## Liver metabolites in male C57BL/6N mice on a 45% fat, sugar-containing diet versus low-fat chow

Male C57BL/6N mice aged 6–7 weeks were fed for 150 days either a high-fat diet with added sugar (45% of calories from fat) or a low-fat control chow (10% of calories from fat). Livers were flash frozen, and derivatized extracts were profiled by gas chromatography time-of-flight mass spectrometry.

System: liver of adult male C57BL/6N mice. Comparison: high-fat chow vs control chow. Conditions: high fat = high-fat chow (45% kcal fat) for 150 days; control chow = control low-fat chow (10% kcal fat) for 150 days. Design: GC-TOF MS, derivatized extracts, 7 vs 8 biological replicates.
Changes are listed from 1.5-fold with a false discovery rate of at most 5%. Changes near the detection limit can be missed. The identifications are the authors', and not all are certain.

Of 204 compounds compared, 2 were higher and 3 lower in “high fat” than in “control chow”.

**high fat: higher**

| Name | Factor | Replicates agreeing |
| --- | --- | --- |
| Sucrose | 9.1× | 7/7 |
| Glycerol 3-phosphate | 2× | 7/7 |

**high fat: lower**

| Metabolite | Factor | Replicates agreeing |
| --- | --- | --- |
| Palmitoleic acid | 2.4× | 7/7 |
| 1,5-Anhydroglucitol | 2× | 7/7 |
| 4-Hydroxybutyric acid | 1.8× | 7/7 |

Sucrose is not made by mammals, so its rise most likely reflects sugar in the test diet. Higher glycerol 3-phosphate fits increased triglyceride synthesis. Lower palmitoleic acid might reflect altered stearoyl-CoA desaturase activity.